**Daphnia magna APZ42_027337 (Heterogeneous nuclear ribonucleoprotein K)**

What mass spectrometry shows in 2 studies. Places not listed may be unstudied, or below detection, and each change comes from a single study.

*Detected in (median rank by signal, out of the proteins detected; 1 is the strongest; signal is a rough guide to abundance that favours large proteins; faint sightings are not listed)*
gut [#1800 of 5000 (1 study)]
whole organism [#1200 of 2300 (1 study)]
whole body [#2000 of 4400 (1 study)]